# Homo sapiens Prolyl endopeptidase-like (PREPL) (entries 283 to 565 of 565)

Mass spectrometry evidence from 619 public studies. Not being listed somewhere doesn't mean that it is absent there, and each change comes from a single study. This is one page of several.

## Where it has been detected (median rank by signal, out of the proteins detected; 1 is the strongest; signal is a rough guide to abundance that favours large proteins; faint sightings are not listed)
- colon | no. 2800 of 4400 (2 studies, 1100 to 4500)
- fibroblasts | no. 3500 of 7000 (4 studies, 1800 to 4300)
- Ewing sarcoma cells | no. 3600 of 7300 (1 study)
- LGG275 astrocytoma cells | no. 3100 of 5300 (1 study)
- dermal fibroblasts | no. 3200 of 5700 (3 studies, 1800 to 4100)
- OVSAHO cells | no. 3000 of 5000 (1 study)
- ERα-CALUX cells | no. 2900 of 4700 (1 study)
- EGI-1 cells | no. 3200 of 5800 (1 study)
- MCF10A cells | no. 3600 of 7300 (4 studies, 2600 to 5900)
- Ewing sarcoma xenograft tumors (Homo sapiens with Mus musculus) | no. 3200 of 5600 (1 study)
- Calu-3 cells | no. 3700 of 7400 (2 studies, 3100 to 4300)
- myotubes | no. 3000 of 4800 (1 study)
- NIH:OVCAR-3 cells | no. 3000 of 4900 (1 study)
- HT-1080 cells | no. 4000 of 8500 (2 studies, 3300 to 4600)
- liver spheroids | no. 3300 of 5900 (1 study)
- MIA PaCa-2 cells | no. 3600 of 6800 (5 studies, 1600 to 5300)
- NCI-H1975 cells | no. 3800 of 7900 (1 study)
- LNCaP cells | no. 3500 of 6400 (4 studies, 2400 to 4500)
- U937 cells | no. 3400 of 6100 (4 studies, 2400 to 3800)
- PL-21 cells | no. 3300 of 5700 (1 study)
- right atrial appendage | no. 2700 of 3900 (1 study)
- N/TERT keratinocytes | no. 3000 of 4700 (1 study)
- pluripotent stem cells | no. 3300 of 5600 (1 study)
- EBC-1 cells | no. 3700 of 7100 (1 study)
- AC16 cells (Homo sapiens with Severe acute respiratory syndrome coronavirus 2) | no. 2900 of 4400 (1 study)
- IMR-90 cells | no. 3800 of 7500 (1 study)
- pancreatic tumor | no. 4000 of 8200 (2 studies, 3600 to 4400)
- Huh7 cells | no. 3800 of 7400 (7 studies, 2000 to 4600)
- iPSC-derived myoblasts | no. 3300 of 5700 (1 study)
- MDA-MB-231 cells | no. 3700 of 7000 (9 studies, middle half 3200 to 4600)
- granulosa cells | no. 3400 of 5700 (1 study)
- A375R cells | no. 3300 of 5600 (1 study)
- bone marrow plasma cells | no. 3400 of 5900 (1 study)
- prostate cancer organoids | no. 3800 of 7100 (1 study)
- AC16 cells | no. 3600 of 6500 (2 studies, 3100 to 4100)
- NCI-H292 cells | no. 3500 of 6000 (1 study)
- iPSC-derived endothelial cells | no. 3700 of 6700 (1 study)
- TIG-3 cells | no. 3700 of 6700 (1 study)
- NT2-D1 cells | no. 3100 of 4800 (1 study)
- lung tumor | no. 3500 of 5900 (2 studies, 2900 to 4000)
- A549-ACE2 cells | no. 3400 of 5700 (2 studies, 2700 to 4100)
- IGROV1 cells | no. 3200 of 5200 (1 study)
- JeKo-1 cells | no. 3400 of 5500 (1 study)
- OVCAR-3 cells | no. 4200 of 8700 (2 studies, 2900 to 5500)
- giant cell tumor of bone cells | no. 3800 of 7000 (1 study)
- MM.1S cells | no. 3800 of 6800 (5 studies, 2900 to 4300)
- U251 cells | no. 3700 of 6600 (2 studies, 3700 to 3800)
- MOLT-4 cells | no. 3600 of 6100 (1 study)
- organotypic epidermis | no. 3800 of 6700 (1 study)
- HL-60 cells | no. 3500 of 5700 (3 studies, 2900 to 3700)
- Ishikawa cells | no. 3800 of 6800 (1 study)
- testis | no. 3500 of 5700 (1 study)
- skin organoid epidermis | no. 3900 of 7100 (1 study)
- HepG2 cells | no. 4100 of 7800 (11 studies, middle half 3500 to 5000)
- A431 cells | no. 4100 of 8000 (2 studies, 3900 to 4400)
- A2780 cells | no. 4000 of 7300 (3 studies, 3100 to 4700)
- A549-hACE2 cells (Homo sapiens with Severe acute respiratory syndrome coronavirus 2) | no. 3800 of 6700 (1 study)
- MM6 cells | no. 3600 of 5900 (1 study)
- NB4 cells | no. 3600 of 6000 (1 study)
- kidney tubulointerstitium | no. 3900 of 6800 (1 study)
- Huh7 cells (Homo sapiens with SARS coronavirus) | no. 3800 of 6500 (1 study)
- SKM-1 cells | no. 3700 of 6000 (1 study)
- PLB-985 cells | no. 3600 of 5900 (1 study)
- NB1 cells | no. 4300 of 8300 (2 studies, 3400 to 5200)
- keratinocytes | no. 3300 of 4900 (1 study)
- MV4-11 cells | no. 3900 of 6700 (4 studies, 3000 to 5300)
- Huh7 cells (Homo sapiens with MERS coronavirus) | no. 3900 of 6900 (1 study)
- bone marrow mesenchymal stromal cells | no. 3600 of 5800 (1 study)
- cholangiocytes | no. 4100 of 7500 (1 study)
- CaOV3 cells | no. 3400 of 5000 (1 study)
- A375 cells | no. 3700 of 6200 (10 studies, middle half 3300 to 4100)
- A549-hACE2 cells | no. 3900 of 6700 (1 study)
- cancer-associated fibroblasts | no. 3900 of 6700 (2 studies, 3200 to 4600)
- gastric cancer cell lines | no. 4100 of 7500 (1 study)
- MDA-MB-468 cells | no. 3900 of 6700 (3 studies, 2900 to 4200)
- PSN1 cells | no. 4600 of 8900 (1 study)
- prostate cancer cells | no. 4700 of 9600 (1 study)
- SK-MEL-147 cells | no. 4300 of 8000 (1 study)
- RS4;11 cells | no. 3700 of 5800 (1 study)
- N/TERT-1 keratinocytes | no. 4000 of 6900 (1 study)
- DU145 cells | no. 3800 of 6200 (2 studies, 3700 to 3900)
- medulloblastoma | no. 4300 of 7700 (2 studies, 3700 to 4800)
- Mono-Mac-6 cells | no. 3800 of 6000 (1 study)
- adrenal gland | no. 4100 of 6900 (2 studies, 3900 to 4200)
- HEL92.1.7 cells | no. 3800 of 5800 (1 study)
- LPS141 cells | no. 4000 of 6600 (1 study)
- HPAC cells | no. 3900 of 6100 (1 study)
- colorectal tumor | no. 4400 of 8000 (2 studies, 4100 to 4800)
- A549 cells (Homo sapiens with Human adenovirus C serotype 5) | no. 3700 of 5600 (1 study)
- tumor pericytes | no. 3700 of 5600 (1 study)
- AGS cells | no. 4000 of 6500 (2 studies, 3400 to 4600)
- SK-MEL-2 cells | no. 4500 of 8000 (1 study)
- T24 cells | no. 4400 of 7700 (2 studies, 2200 to 6600)
- exocrine pancreas | no. 4100 of 6700 (1 study)
- H1299 cells | no. 4400 of 7500 (2 studies, 3400 to 5300)
- AMO-1 cells | no. 3700 of 5300 (1 study)
- ovarian clear cell carcinoma cells | no. 3900 of 6100 (1 study)
- KM12SM cells | no. 4100 of 6700 (1 study)
- placenta barrier model | no. 4200 of 7000 (1 study)
- SEM cells | no. 4600 of 8100 (1 study)
- SU.86.86 cells | no. 4500 of 7900 (1 study)
- OCI-AML5 cells | no. 3900 of 5900 (1 study)
- synovial fibroblasts | no. 4000 of 6000 (1 study)
- UT-7 cells | no. 3900 of 5900 (1 study)
- HT-29 cells | no. 4700 of 8300 (4 studies, 2500 to 5600)
- KBM-7 cells | no. 4500 of 7500 (1 study)
- astrocytes | no. 3900 of 5600 (1 study)
- cultured adipocytes | no. 4000 of 6000 (1 study)
- SD-1 cells | no. 4000 of 5700 (1 study)
- liver sinusoidal endothelial cells | no. 4300 of 6800 (1 study)
- SKOV3-IP1 cells | no. 4200 of 6300 (1 study)
- articular chondrocytes | no. 4500 of 7200 (1 study)
- dermal microvascular endothelial cells | no. 4300 of 6700 (2 studies, 4200 to 4500)
- KYSE-270 cells | no. 4800 of 8300 (1 study)
- H460 cells | no. 4300 of 6500 (1 study)
- medulloblastoma tumor | no. 4900 of 8300 (1 study)
- OCI-AML2 cells | no. 4200 of 6100 (1 study)
- ovarian tumor | no. 5100 of 8900 (1 study)
- colon organoids | no. 4700 of 7500 (1 study)
- metastatic pancreatic ductal adenocarcinoma tumor | no. 4500 of 7000 (1 study)
- cervical squamous cell carcinoma cells | no. 4400 of 6300 (1 study)
- EA.hy926 cells | no. 5100 of 7900 (2 studies, 4200 to 6100)
- HMy2.C1R cells | no. 5100 of 7700 (1 study)
- COR-L24 cells | no. 5400 of 8500 (1 study)
- endothelial colony forming cells | no. 5800 of 8300 (1 study)

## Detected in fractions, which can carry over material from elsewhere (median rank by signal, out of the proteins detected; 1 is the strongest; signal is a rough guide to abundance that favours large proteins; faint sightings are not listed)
- HEK293 cells, mitochondria | no. 450 of 3000 (2 studies, 200 to 690)
- fibroblasts, cytosol | no. 740 of 6100 (1 study)
- fibroblasts, cytosol (Homo sapiens with Murine respirovirus) | no. 750 of 5900 (1 study)
- angular gyrus, Sarkosyl-soluble fraction | no. 640 of 4000 (1 study)
- brain, sarkosyl-insoluble fraction | no. 590 of 2500 (1 study)
- SUIT-2 cells, culture medium | no. 520 of 1900 (1 study)
- LS1034 cells, culture medium | no. 920 of 5700 (1 study)
- spinal cord, synaptoneurosomes | no. 930 of 5500 (1 study)
- white matter, extracellular vesicles | no. 740 of 3500 (1 study)
- SW480 cells, culture medium | no. 1000 of 5100 (1 study)
- retina, lysis buffer extract | no. 1000 of 4400 (1 study)
- cerebral cortex, synaptoneurosomes | no. 1300 of 5400 (1 study)
- ASC52telo cells, extracellular vesicles | no. 1100 of 3700 (1 study)
- angular gyrus, sarkosyl-insoluble fraction | no. 1700 of 7500 (1 study)

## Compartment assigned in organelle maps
- cytosol | U2OS cells, SGBS preadipocytes, A549 cells
- mitochondrion (UniProt gives cytoplasm and cytosol) | Flp-In 293 cells, HEK293 cells

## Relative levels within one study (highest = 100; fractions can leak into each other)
- pleura cancer cell lines 100, endometrium cancer cell lines 73, soft tissue cancer cell lines 72, central nervous system cancer cell lines 68, down to esophagus cancer cell lines 42
- LCC2 cells 100, SK-BR-3 cells 62, BT-549 cells 58, HCC1569 cells 57, down to HCC1187 cells 38
- T47D cells 100, CAL-51 cells 76, HCC1419 cells 68, HCC38 cells 55, down to SUM149PT cells 33
- cortical neurons 100, neural progenitor cells 20, induced pluripotent stem cells 18
- RKO cells 100, HT-29 cells 81, induced pluripotent stem cells 53
- SH-4 cells 100, G-361 cells 76, SK-MEL-3 cells 73, SK-MEL-1 cells 72, down to RPMI-7951 cells 43
- TT cells 100, SU.86.86 cells 33, KYSE-270 cells 30, COR-L24 cells 24
- HEK293T cells 100, SK-N-AS cells 78, Jurkat cells 55, CAL-33 cells 43
- HEK293T cells 100, RPE1 cells 68, U2OS cells 64, HCT116 cells 50
- SNU-182 cells 100, HLF cells 89, HLE cells 63, HepG2 cells 53, down to SNU-387 cells 14
- BLM cells 100, LPS141 cells 90, K562 cells 86, NCI-H2030 cells 54, down to SK-MEL-2 cells 36
- MIA PaCa-2 cells 100, PANC-1 cells 90, AsPC-1 cells 54, Panc 10.05 cells 44, down to HPAC cells 22
- SNU-182 cells 100, HLF cells 88, HLE cells 64, HepG2 cells 53, down to SNU-387 cells 14
- NCI-H23 cells culture medium 100, NCI-H1437 cells culture medium 35, NCI-H1975 cells culture medium 33
- SK-OV-3 cells 100, ES-2 cells 91, KURAMOCHI cells 90, JHOC-5 cells 71, down to IGROV1 cells 49
- fractions of neural stem cells: cytosol 100, whole 81, nucleus 31
- NOMO-1 cells 100, K562 cells 47, MOLM-16 cells 29
- fractions of HEK293T cells: whole 100, microsomes 67, REEP5-positive ER membrane vesicles 47

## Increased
- actinomycin D + nutlin-3a vs untreated [human A549 lung carcinoma cells (lysate)]: 4.7× (n=3)
- cisplatin vs dimethylformamide vehicle [human A549 lung carcinoma cells]: 1.9× (n=5)
- EBV infection (2 days) vs uninfected [primary B cells isolated from human peripheral blood and cultured]: 2.1× (n=3)
- day 70 vs day 0 of differentiation [human cerebral organoids derived from stem cells]: 1.4× (n=4)
- day 120 vs day 0 of differentiation [human cerebral organoids derived from stem cells]: 1.3× (n=4)
- neurons vs neural progenitor cells [cortical neurons differentiated from human induced pluripotent stem cells vs neural progenitor cells differentiated from human induced pluripotent stem cells]: 4× (n=6)
- cortical organoids (IDMA medium) vs undifferentiated iPSCs [10-week cortical organoids differentiated from human induced pluripotent stem cells vs human induced pluripotent stem cells (UCLiOO017-A-1 line)]: 1.9× (n=3)
- covalent PIN1 inhibitor CL41 vs DMSO [cultured human cells]: 1.4× (n=2)
- covalent PIN1 inhibitor CL71 vs DMSO [cultured human cells]: 1.5× (n=2)
- STM METTL3 inhibitor vs DMSO [cultured human cells]: 1.4× (n=4)
- 14 days of differentiation (PBS) vs undifferentiated [human neural stem cells differentiated in culture for 14 days vs human neural stem cells in culture]: 1.5× (n=3)
- rosiglitazone vs solvent control [adipocytes differentiated in culture from stromal vascular fraction cells of human subcutaneous adipose tissue]: 1.7× (n=7)
- 5 µM FRB44 vs untreated [patient-derived GNS166 glioma stem cells cultured as adherent neural stem cell cultures]: 2.2× (n=4)
- 5 µM FRB56 vs untreated [patient-derived GNS166 glioma stem cells cultured as adherent neural stem cell cultures]: 2.5× (n=4)
- chronic heat stress 39 °C for 1 day vs 37 °C, wild type [human HEK293T cells]: 1.7× (n=3)
- MG132 vs DMSO in cysteine-free medium [human HEK293T cells]: 1.9× (n=4)
- HNF4A DNA-binding domain deletion vs wild type, at day 9 [hepatic progenitor cells (day 9 of differentiation) derived from human embryonic stem cells]: 2.1× (n=4)
- follistatin vs untreated [human embryonic stem cell-derived skeletal muscle myotubes (GENEA016 line) differentiated in culture]: 1.7× (n=3)
- ionizing radiation-induced senescence vs proliferating cells [human hTERT RPE-1 retinal pigment epithelial cells]: 1.7× (n=4)
- Ngn2-induced neurons (18 days) vs hiPSCs [human hiPSC-derived Ngn2-induced neurons vs human hiPSCs]: 3.2× (n=2)
- day 2 vs day 0 of neuronal differentiation [H9 human embryonic stem cells differentiating into induced neurons by NGN2 induction]: 1.4× (n=2)
- day 4 vs day 0 of neuronal differentiation [H9 human embryonic stem cells differentiating into induced neurons by NGN2 induction]: 2.6× (n=2)
- day 6 vs day 0 of neuronal differentiation [H9 human embryonic stem cells differentiating into induced neurons by NGN2 induction]: 2.4× (n=2)
- day 8 vs day 0 of neuronal differentiation [H9 human embryonic stem cells differentiating into induced neurons by NGN2 induction]: 2.3× (n=2); this study has 2 more such comparisons
- 9 days of differentiation vs undifferentiated iPSCs [human iPSC-derived NGN2-induced glial-free excitatory neurons (igNeurons) differentiated from iPSCs]: 8.6× (n=3)
- day 40 neurons vs undifferentiated iPSCs [human iPSC-derived NGN2-induced glial-free excitatory neurons (igNeurons) differentiated from iPSCs]: 5.3× (n=3)
- day 7 of neuronal induction vs undifferentiated iPSCs [human iPSC-derived cells carrying doxycycline-inducible NGN2, cultured feeder-free]: 1.5× (n=3)
- day 14 of neuronal induction vs undifferentiated iPSCs [human iPSC-derived cells carrying doxycycline-inducible NGN2, cultured feeder-free]: 1.7× (n=3)
- day 10 of neuronal differentiation vs undifferentiated iPSCs [human KOLF2.1J iPSCs differentiated into neurons in culture]: 1.6× (n=5)
- day 14 of neuronal differentiation vs undifferentiated iPSCs [human KOLF2.1J iPSCs differentiated into neurons in culture]: 2.1× (n=5)
- day 21 of neuronal differentiation vs undifferentiated iPSCs [human KOLF2.1J iPSCs differentiated into neurons in culture]: 2.3× (n=5)
- day 28 of neuronal differentiation vs undifferentiated iPSCs [human KOLF2.1J iPSCs differentiated into neurons in culture]: 3× (n=5)
- differentiation day 2 (48 h) vs proliferating myoblasts (day -1) [immortalized human KM155C25 skeletal muscle satellite cells]: 1.8× (n=3)
- differentiation day 3 (72 h) vs proliferating myoblasts (day -1) [immortalized human KM155C25 skeletal muscle satellite cells]: 3.2× (n=3)
- differentiation day 4 (96 h) vs proliferating myoblasts (day -1) [immortalized human KM155C25 skeletal muscle satellite cells]: 3.5× (n=3)
- FGF2 (24 h) vs control [human MCF-7 breast cancer cells]: 1.8× (n=3)
- FGF4 (24 h) vs control [human MCF-7 breast cancer cells]: 1.9× (n=3)
- cisplatin-resistant vs cisplatin-sensitive [human MDA-MB-231 triple-negative breast cancer cells]: 1.6× (n=3)
- PMA vs untreated [human MO3.13 oligodendroglial cell line]: 1.9× (n=3)
- IGF1 supplementation vs none, day 3 of differentiation [primary human myotubes differentiated in culture from skeletal muscle myoblasts in serum-free medium]: 2× (n=4)
- IGF1 supplementation vs none, day 5 of differentiation [primary human myotubes differentiated in culture from skeletal muscle myoblasts in serum-free medium]: 2× (n=4)
- IGF1 supplementation vs none, day 7 of differentiation [primary human myotubes differentiated in culture from skeletal muscle myoblasts in serum-free medium]: 1.8× (n=4)
- IGF1 supplementation vs none, day 8 of differentiation [primary human myotubes differentiated in culture from skeletal muscle myoblasts in serum-free medium]: 2× (n=4); this study has 3 more such comparisons
- 5 uM brequinar (24 h) vs DMSO [human PaTu-8988T pancreatic cancer cells]: 1.4× (n=3)
- differentiated vs undifferentiated, wild type [human SH-SY5Y neuroblastoma cells]: 1.7× (n=3)
- 2% DMSO vs N2B27 medium without DMSO [human naive pluripotent stem cells differentiated in 2D culture toward trophectoderm]: 2.2×

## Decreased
- CR-1-31-B (10 nM, 36 h) vs DMSO [human A375 melanoma cells]: 1.9× (n=4)
- CR-1-31-B (10 nM, 36 h) vs DMSO [BRAF-inhibitor-resistant human A375R melanoma cells selected with PLX4032]: 2.9× (n=4)
- PR8 wild-type influenza A virus infection vs mock [human A549 cells]: 1.7× (n=6)
- PR8 virus with NS1 F103/M106 infection vs mock [human A549 cells]: 2× (n=6)
- IFN-beta deltaS13 10x vs mock [human A549 lung epithelial cells carrying an ISG15-promoter Renilla reporter (AIR cells)]: 1.5× (n=3)
- SARS-CoV-2 infection (24 h) vs uninfected [human A549-ACE2 cells]: 1.3× (n=2)
- HIV-1 and SARS-CoV-2 co-infection vs mock [primary human brain astrocytes cultured from healthy cortical tissue]: 1.6× (n=3)
- prototypic OROV BeAn infection vs mock [brain organoids derived from human induced pluripotent stem cells]: 2.3× (n=3)
- novel reassortant OROV infection vs mock [brain organoids derived from human induced pluripotent stem cells]: 2.1× (n=3)
- alpha variant SARS-CoV-2 (3 days) vs not infected [human Calu-3 lung adenocarcinoma cells]: 1.3× (n=3)
- alpha variant SARS-CoV-2 (7 days) vs not infected [human Calu-3 lung adenocarcinoma cells]: 1.3× (n=3)
- doxycycline-induced EWSR1-ERG knockdown vs untreated [human CHLA-25 Ewing sarcoma cells with doxycycline-inducible EWSR1-ERG shRNA]: 1.9× (n=3)
- polychromatophilic stage vs late basophilic stage [FACS-sorted erythroid cells from in vitro differentiation of human CD34+ hematopoietic stem and progenitor cells]: 1.9× (n=4)
- CB039 (24 h) vs DMSO [human HCT-116 colon cancer cells]: 1.9× (n=4)
- CB093 (24 h) vs DMSO [human HCT-116 colon cancer cells]: 1.8× (n=4)
- indisulam (24 h) vs DMSO [human HCT116 cells]: 1.8× (n=6)
- MRPS27 knockout vs wild type [human HEK293 cells]: 2× (n=4)
- MRPS31 knockout vs wild type [human HEK293 cells]: 2.4× (n=4)
- BI03058451 (1 µM, 24 h) vs DMSO [human HEK293 cells]: 1.9× (n=3)
- cycloheximide (100 µg/ml, 24 h) vs DMSO [human HEK293 cells]: 1.9× (n=3)
- CC-885 (1 µM, 24 h) vs DMSO [human HEK293 cells]: 1.9× (n=3)
- COX6B1 knockout vs wild type [human HEK293 cells]: 1.7× (n=3)
- HCMV infection (48 h) vs mock, in wild-type cells [human HFF-1 foreskin fibroblasts]: 1.9× (n=4)
- HCMV infection (72 h) vs mock, in wild-type cells [human HFF-1 foreskin fibroblasts]: 1.6× (n=4)
- Zika virus infection vs mock, in empty-vector control cells [human Huh7.5 hepatoma cells transduced with lentivirus]: 2.2× (n=4)
- induced hepatocytes vs iPSCs, both control [induced hepatocytes differentiated from human iPSCs in culture vs human induced pluripotent stem cells]: 2.6× (n=5)
- HSV-1 (MOI 0.1, 5 days) vs mock infection [human iPSC-derived (KOLF2.1J) neurons differentiated for 21 days]: 2× (n=3)
- HSV-1 (MOI 1, 5 days) vs mock infection [human iPSC-derived (KOLF2.1J) neurons differentiated for 21 days]: 2× (n=3)
- HSV-1 (MOI 5, 5 days) vs mock infection [human iPSC-derived (KOLF2.1J) neurons differentiated for 21 days]: 1.9× (n=3)
- day 4 of differentiation vs day 0 iPSCs [human Ff-I01 iPSCs differentiated into hepatocyte-like cells in 2D culture]: 2× (n=2)
- day 7 of differentiation vs day 0 iPSCs [human Ff-I01 iPSCs differentiated into hepatocyte-like cells in 2D culture]: 2.3× (n=3)
- day 9 of differentiation vs day 0 iPSCs [human Ff-I01 iPSCs differentiated into hepatocyte-like cells in 2D culture]: 2.2× (n=3)
- day 11 of differentiation vs day 0 iPSCs [human Ff-I01 iPSCs differentiated into hepatocyte-like cells in 2D culture]: 2.8× (n=3); this study has 3 more such comparisons
- compound T (48 h) vs DMSO [human LNCaP cells]: 2.4× (n=3)
- co-culture with neural progenitor cells vs spheroids alone [human MCF-7 breast cancer cells FACS-sorted from 3D spheroids]: 1.4× (n=4)
- tamoxifen-resistant (TAMR) vs parental, both serum-starved and unstimulated [human MCF7 breast cancer cells]: 2.5× (n=3)
- E14 (1 µM, 18 h) vs DMSO [human MM.1S multiple myeloma cells]: 1.5× (n=4)
- 100 nM crenolanib vs DMSO control [human MOLM-14 acute myeloid leukemia cells]: 1.6× (n=3)
- ALKAL2 with lorlatinib vs ALKAL2 alone, 24 h [human NB1 neuroblastoma cells]: 1.4× (n=2)
- day 120 vs day 40 in hSYN1::dTomato+ neurons [hSYN1::dTomato-positive cells FACS-sorted from telencephalic organoids grown from human H9 dual reporter stem cells]: 1.3× (n=3)
- 500 nM brequinar (7 days) vs DMSO [human PaTu-8902 pancreatic cancer cells]: 1.3× (n=3)
- 5 uM brequinar (7 days) vs DMSO [human PaTu-8902 pancreatic cancer cells]: 1.3× (n=3)
- compound T (48 h) vs DMSO [human PC3 cells]: 2.1× (n=3)
- JNJ-64619178 plus indisulam (96 h) vs DMSO [human PSN1 pancreatic cancer cells]: 2.7× (n=8)
- day 8 vs day 0 of neuronal induction, 3D culture [human ReNcell neural stem cells differentiated into neurons]: 1.4× (n=2)
- day 18 vs day 0 of neuronal induction, 3D culture [human ReNcell neural stem cells differentiated into neurons]: 1.6× (n=2)
- 500 nM decitabine vs untreated [human SKOV3-IP1 ovarian cancer cells]: 1.5× (n=3)
- hypoxia vs normoxia, both at pH 6.4 [human SW1222 colorectal cancer cells]: 1.8× (n=3)
- acidic pH 6.4 vs pH 7.4, both in hypoxia [human SW1222 colorectal cancer cells]: 1.6× (n=3)
- Semliki Forest virus infection vs mock [human THP-1 cells]: 1.6× (n=4)
- DON vs untreated [human U937 promonocytic cells]: 1.4× (n=3)
- DON plus prostratin vs untreated [human U937 promonocytic cells]: 1.6× (n=3)
- reconditioning with whole blood vs decellularized [tissue-engineered human veins]: 1.3× (n=15)

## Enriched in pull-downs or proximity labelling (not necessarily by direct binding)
- 10 µM P2:9 probe vs DMSO without probe [streptavidin pull-downs of probe-labeled proteins from HEK293 cell lysate]: 25× (n=4, technical repeats)
- GTPBP8-BirA* vs mitochondrial targeting sequence-BirA* control [streptavidin pull-downs of biotinylated proteins from mitochondria of human HEK293 Flp-In T-REx cells expressing BirA* fusions]: 8.8× (n=3)
- GTPBP8 S124A-BirA* vs mitochondrial targeting sequence-BirA* control [streptavidin pull-downs of biotinylated proteins from mitochondria of human HEK293 Flp-In T-REx cells expressing BirA* fusions]: 13× (n=3)
- MTS-APEX2 labelling pull-down vs negative control [streptavidin pull-downs of biotin-labelled proteins from human HEK293 cells expressing mitochondrial matrix-targeted APEX2]: quantified only in MTS-APEX2 (n=3)
- 1 µM XO44 probe vs no probe (DMSO only) [XO44 probe pull-downs from human MV4-11 cells]: quantified only in Probe only (n=2)

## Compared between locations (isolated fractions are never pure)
- density fraction 8 vs fraction 1 [extracellular vesicles isolated by density gradient from postmortem brain tissue of individuals with Alzheimer's disease]: 1.9× lower (n=5)
- isolated cerebral vessels vs bulk cortical tissue [cortical brain tissue of healthy adult humans]: 6.8× lower (n=4)
- fibroblasts vs iPSCs [Homo sapiens]: 1.4× higher (n=3)
- nuclear fraction vs cytoplasmic fraction [Homo sapiens HEK293F cells]: 6.8× lower (n=4)
- microsomes vs cell lysate [human HEK293T cells expressing cleavable epitope-tagged REEP5]: 1.5× lower (n=3)
- hepatic stellate cells vs hepatocytes [Homo sapiens]: 4.6× higher (n=3)
- HLE cells vs PH5CH hepatocytes [Homo sapiens]: 1.8× higher (n=3)
- HT-29 cells vs iPSCs [Homo sapiens]: 1.5× higher (n=3)
- hiPS cells vs HEK293 cells, both carrying inducible KRAB-dCas9 [Homo sapiens]: 3.1× lower (n=3)
- KURAMOCHI vs OVSAHO cells [Homo sapiens]: 1.6× higher (n=6)
- KURAMOCHI vs NIHOVCAR3 cells [Homo sapiens]: 1.5× higher (n=6)
- KURAMOCHI vs CAOV3 cells [Homo sapiens]: 1.7× higher (n=6)
- MoVes vs small EVs [extracellular vesicles from human MDA-MB-231 breast cancer cells]: 3.4× higher (n=3)
- nucleus vs whole cell input [human neural stem cells]: 2.4× lower (n=4)
- nucleus vs cytosol [human neural stem cells]: 3.2× lower (n=4)
- hSYN1::dTomato+ neurons vs SOX2::EGFP+ progenitors at day 40 [Homo sapiens]: 1.4× higher (n=3)
- hSYN1::dTomato+ neurons vs SOX2::EGFP+ progenitors at day 60 [Homo sapiens]: 1.4× higher (n=3)
- islets vs exocrine tissue, non-pregnant [Homo sapiens]: 2.3× higher (n=6)
- RKO cells vs iPSCs [Homo sapiens]: 1.9× higher (n=3)
- white matter vs cortex in control brain [laser-microdissected formalin-fixed post-mortem human brain tissue]: 3.1× lower (n=3)